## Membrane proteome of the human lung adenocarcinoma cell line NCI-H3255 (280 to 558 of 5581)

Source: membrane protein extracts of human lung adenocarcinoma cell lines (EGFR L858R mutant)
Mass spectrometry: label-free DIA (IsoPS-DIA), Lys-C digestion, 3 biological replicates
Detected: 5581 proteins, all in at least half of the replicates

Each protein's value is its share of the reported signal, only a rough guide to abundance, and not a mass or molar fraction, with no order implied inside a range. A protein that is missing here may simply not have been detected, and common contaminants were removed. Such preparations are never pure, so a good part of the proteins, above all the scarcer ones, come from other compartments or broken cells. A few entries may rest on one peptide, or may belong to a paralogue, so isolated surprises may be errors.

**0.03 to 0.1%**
ABCC4: known location: basolateral cell membrane and apical cell membrane; ABHD12: known location: endoplasmic reticulum; ACSL1: known location: mitochondrion and peroxisome; ACTN1: known location: cytoplasm and cytoskeleton; ACTN4: known location: nucleus and cytoplasm; ADGRF5: known location: cell membrane; AFG3L2: known location: mitochondrion; AGK: known location: mitochondrion; AGPAT3: known location: endoplasmic reticulum and nucleus; ALDH3A1: known location: cytoplasm; ALDOA: known location: cytoplasm and myofibril; ALG5: known location: endoplasmic reticulum; ALG8: known location: endoplasmic reticulum; ALPP: known location: cell membrane; APP: known location: cell membrane and membrane; ARF6: known location: cytoplasm and cytosol; ARL1: known location: Golgi and membrane; ARL6IP5: known location: endoplasmic reticulum and cell membrane; ATAD1: known location: mitochondrion and peroxisome; ATL3: known location: endoplasmic reticulum; ATP11A: known location: cell membrane and early endosome; ATP5F1A: known location: mitochondrion and cell membrane; ATP5F1B: known location: mitochondrion; ATP5F1C: known location: mitochondrion; ATP5ME: known location: mitochondrion.
ATP5MJ: known location: mitochondrion; ATP5PD: known location: mitochondrion; ATP6AP2: known location: endoplasmic reticulum and lysosome; ATP6V0A1: known location: cytoplasmic vesicle and clathrin-coated vesicle membrane; ATP9A: known location: early endosome membrane and recycling endosome membrane; BPNT2: known location: Golgi; C1GALT1: known location: membrane; C1GALT1C1: known location: membrane; C1QBP: known location: mitochondrion and nucleus; CCDC175; CCT3: known location: cytoplasm; CCT6B: known location: cytoplasm; CD36: known location: cell membrane and membrane raft; CDCP1: known location: cell membrane and secreted; CEMIP2: known location: cell membrane; CERS2: known location: endoplasmic reticulum; CHIC2: known location: cell membrane and cytoplasmic vesicle; CLCN7: known location: lysosome; CNNM3: known location: cell membrane; CNP: known location: membrane and melanosome; COMT: known location: cytoplasm and cell membrane; COX6C: known location: mitochondrion; CPM: known location: cell membrane; CPT1A: known location: mitochondrion; CS: known location: mitochondrion.
CTNNB1: known location: cytoplasm and nucleus; CUL4B: known location: cytoplasm and nucleus; CXADR: known location: cell membrane and basolateral cell membrane; CYB5B: known location: mitochondrion; CYC1: known location: mitochondrion; CYP51A1: known location: endoplasmic reticulum and microsome membrane; DAG1: known location: secreted and extracellular space; DDX39A: known location: nucleus and cytoplasm; DHRS3: known location: membrane; DHRS7B: known location: endoplasmic reticulum; DHX9: known location: nucleus and nucleoplasm; DLG1: known location: cell membrane and basolateral cell membrane; DLST: known location: mitochondrion and nucleus; DNAJC5: known location: cytoplasm and cytosol; DPP4: known location: secreted and cell membrane; DPY19L1: known location: endoplasmic reticulum; DYNC1H1: known location: cytoplasm and cytoskeleton; EEF2: known location: cytoplasm and nucleus; EIF4A1: known location: cytoplasm and perinuclear region; EMC4: known location: endoplasmic reticulum; EMC7: known location: endoplasmic reticulum; EMP3: known location: membrane; ENDOD1: known location: secreted; ENO1: known location: cytoplasm and cell membrane; EPHB4: known location: cell membrane.
ERGIC1: known location: endoplasmic reticulum and Golgi; ERMP1: known location: endoplasmic reticulum; ERP44: known location: endoplasmic reticulum; EXT2: known location: Golgi and endoplasmic reticulum; EZR: known location: apical cell membrane and cell projection; FAM177A1; FAR1: known location: peroxisome; FEN1: known location: nucleus and nucleolus; FLNA: known location: cytoplasm and cell cortex; FUT8: known location: Golgi; GALNT1: known location: Golgi and secreted; GALNT4: known location: Golgi; GALNT7: known location: Golgi; GHITM: known location: mitochondrion; GNA11: known location: cell membrane and cytoplasm; GNA13: known location: cell membrane and melanosome; GOLGB1: known location: Golgi; GOLIM4: known location: Golgi and endosome membrane; GOLM1: known location: Golgi; GOLM2: known location: membrane; GOSR1: known location: Golgi; GOSR2: known location: Golgi and endoplasmic reticulum; GPAA1: known location: endoplasmic reticulum; GPD2: known location: mitochondrion; GPX8: known location: membrane.
H1-2: known location: nucleus and chromosome; H2AC11/H2AC7/H2AC12/…: known location: nucleus and chromosome; H2BC26: known location: nucleus and chromosome; HK1: known location: mitochondrion and cytoplasm; HNRNPA2B1: known location: nucleus and nucleoplasm; HNRNPK: known location: cytoplasm and nucleus; HSPA1A/HSPA1B: known location: cytoplasm and nucleus; HSPA6; HSPA9: known location: mitochondrion and nucleus; HSPB1: known location: cytoplasm and nucleus; HSPD1: known location: mitochondrion; HTATIP2: known location: cytoplasm; HYOU1: known location: endoplasmic reticulum; IGF2R: known location: Golgi and endosome membrane; IL21: known location: secreted; ILF2: known location: nucleus and nucleolus; IQGAP1: known location: cell membrane and nucleus; ITGA6: known location: cell membrane; ITGB5: known location: cell membrane; ITGB6: known location: cell membrane and cell junction; ITPR3: known location: endoplasmic reticulum and cytoplasmic vesicle; JUP: known location: cell junction and adherens junction; KIAA0319L: known location: cytoplasmic granule membrane and Golgi; KPNB1: known location: cytoplasm and nucleus; KRAS: known location: cell membrane and endomembrane system.
KRT7: known location: cytoplasm; L1CAM: known location: cell membrane and cell projection; LDHB: known location: cytoplasm and mitochondrion; LEMD2: known location: nucleus and cytoplasm; LGALS8: known location: cytoplasmic vesicle and cytoplasm; LNPK: known location: endoplasmic reticulum; LPCAT2: known location: endoplasmic reticulum and Golgi; LPGAT1: known location: endoplasmic reticulum; LRPPRC: known location: mitochondrion and nucleus; LRRC8A: known location: cell membrane and lysosome; LSR: known location: cell membrane and cell junction; LYN: known location: cell membrane and nucleus; MAGT1: known location: cell membrane and endoplasmic reticulum; MAN1A1: known location: Golgi; MAN2A1: known location: Golgi; MBOAT7: known location: endoplasmic reticulum; MFSD10: known location: nucleus and cell membrane; MIA3: known location: endoplasmic reticulum; MTCH1: known location: mitochondrion; MTDH: known location: endoplasmic reticulum and nucleus; MVP: known location: cytoplasm and nucleus; MYH9: known location: cytoplasm and cytoskeleton; MYO1C: known location: cytoplasm and nucleus; NAMPT: known location: nucleus and cytoplasm; NCL: known location: nucleus and nucleolus.
NDUFA4: known location: mitochondrion; NDUFB3: known location: mitochondrion; NDUFB6: known location: mitochondrion; NDUFB9: known location: mitochondrion; NOMO1: known location: endoplasmic reticulum; NPTN: known location: cell membrane and postsynaptic density; NSDHL: known location: endoplasmic reticulum and lipid droplet; NSF: known location: cytoplasm; NUCB1: known location: Golgi and cytoplasm; ORMDL1: known location: endoplasmic reticulum; OSBPL8: known location: endoplasmic reticulum and nucleus; OSTC: known location: endoplasmic reticulum and membrane; PANX1: known location: cell membrane and endoplasmic reticulum; PBXIP1: known location: cytoplasm and cytoskeleton; PCYOX1: known location: lysosome; PDIA6: known location: endoplasmic reticulum and cell membrane; PEX11B: known location: peroxisome; PEX14: known location: peroxisome; PGK1: known location: cytoplasm and cytosol; PI4K2A: known location: Golgi and membrane raft; PIGO: known location: endoplasmic reticulum; PIGS: known location: endoplasmic reticulum; PKM: known location: cytoplasm and nucleus; PON3: known location: secreted and extracellular space; PPIC: known location: cytoplasm.
PRDX1: known location: cytoplasm and melanosome; PREB: known location: endoplasmic reticulum and nucleus; PRKCSH: known location: endoplasmic reticulum; PRXL2A: known location: cytoplasm and secreted; PSAP: known location: lysosome and secreted; PTGFRN: known location: endoplasmic reticulum and Golgi; PTGS2: known location: microsome membrane and endoplasmic reticulum; PTK7: known location: membrane and cell junction; PTPN1: known location: endoplasmic reticulum; PTRH2: known location: mitochondrion; RAB11B: known location: recycling endosome membrane and cytoplasmic vesicle; RAB13: known location: cell membrane and cytoplasmic vesicle membrane; RAB18: known location: endoplasmic reticulum and Golgi; RAB1A: known location: Golgi and endoplasmic reticulum; RAB25: known location: cell membrane and cytoplasmic vesicle; RAB32: known location: mitochondrion and cytoplasmic vesicle; RAB34: known location: cytoplasm and Golgi; RAB8A: known location: cell membrane and Golgi; RAB8B: known location: cell membrane and cytoplasmic vesicle; RABAC1: known location: cell membrane and cytoplasm; RETSAT: known location: endoplasmic reticulum; RPL10A: known location: cytoplasm; RPL14: known location: cytoplasm; RPL22: known location: cytoplasm; RPL28: known location: cytoplasm.
RPL34: known location: cytoplasm and cytosol; RPL6: known location: cytoplasm and cytosol; RPLP0: known location: nucleus and cytoplasm; RPS11: known location: cytoplasm and nucleus; RPS13: known location: cytoplasm and nucleus; RPS19: known location: cytoplasm and nucleus; RPS20: known location: cytoplasm; RPS25: known location: cytoplasm; RPS27: known location: cytoplasm and nucleus; RPS3A: known location: cytoplasm and nucleus; RPS4X: known location: cytoplasm and nucleus; RPS7: known location: cytoplasm and cytoskeleton; RPS8: known location: cytoplasm and membrane; RRAS: known location: cell membrane; RTN3: known location: endoplasmic reticulum and Golgi; S100A16: known location: nucleus and nucleolus; SAMM50: known location: mitochondrion and cytoplasm; SCD: known location: endoplasmic reticulum; SDC1: known location: membrane and secreted; SEC22B: known location: endoplasmic reticulum and Golgi; SEC63: known location: endoplasmic reticulum; SELENOI: known location: endoplasmic reticulum; SEPTIN9: known location: cytoplasm and cytoskeleton; SFXN1: known location: mitochondrion; SGPL1: known location: endoplasmic reticulum.
SLC20A2: known location: cell membrane and apical cell membrane; SLC25A1: known location: mitochondrion; SLC25A24: known location: mitochondrion; SLC27A2: known location: endoplasmic reticulum and peroxisome; SLC38A1: known location: cell membrane; SLC39A10: known location: cell membrane and apical cell membrane; SPCS1: known location: endoplasmic reticulum; SPCS3: known location: endoplasmic reticulum; SPPL2A: known location: late endosome membrane and lysosome; SPTLC1: known location: endoplasmic reticulum; SPTLC2: known location: endoplasmic reticulum; SRPRB: known location: endoplasmic reticulum; STEAP2: known location: endosome membrane and cell membrane; STEAP4: known location: cell membrane and Golgi; STIM1: known location: cell membrane and endoplasmic reticulum; STT3A: known location: endoplasmic reticulum; STX12: known location: endosome membrane and Golgi; SUN3: known location: membrane and nucleus; SYNE2: known location: nucleus and sarcoplasmic reticulum membrane; SYNGR2: known location: cytoplasmic vesicle membrane and cytoplasmic vesicle; SYNJ2BP: known location: mitochondrion; TGOLN2: known location: cell membrane and Golgi; TM9SF2: known location: endosome membrane and Golgi; TMED5: known location: endoplasmic reticulum and Golgi; TMEM14C: known location: mitochondrion.
TMEM165: known location: Golgi; TMEM167B: known location: Golgi; TMEM184C: known location: membrane; TMEM205: known location: membrane; TMEM214: known location: endoplasmic reticulum; TMEM230: known location: membrane and Golgi; TMEM41B: known location: endoplasmic reticulum and endomembrane system; TMEM87A: known location: cell membrane and Golgi; TMEM97: known location: rough endoplasmic reticulum membrane and nucleus; TMTC3: known location: membrane and endoplasmic reticulum; TMX2: known location: endoplasmic reticulum and mitochondrion; TNFRSF10A: known location: cell membrane and membrane raft; TOMM5: known location: mitochondrion; TOR1AIP2: known location: endoplasmic reticulum and nucleus; TP53I11: known location: membrane; TSPAN15: known location: cell membrane and late endosome membrane; TUFM: known location: mitochondrion; TXNDC5: known location: endoplasmic reticulum; UBIAD1: known location: endoplasmic reticulum and Golgi; UQCRC1: known location: mitochondrion; VAMP7: known location: cytoplasmic vesicle and secretory vesicle membrane; VCP: known location: cytoplasm and cytosol; XRCC5: known location: nucleus and nucleolus; YIPF4: known location: Golgi; YIPF5: known location: endoplasmic reticulum and Golgi.
YWHAZ: known location: cytoplasm and melanosome; ZDHHC13: known location: Golgi and cytoplasmic vesicle membrane; ZDHHC5: known location: cell membrane and synapse.

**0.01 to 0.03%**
GPNMB: known location: cell membrane and melanosome membrane.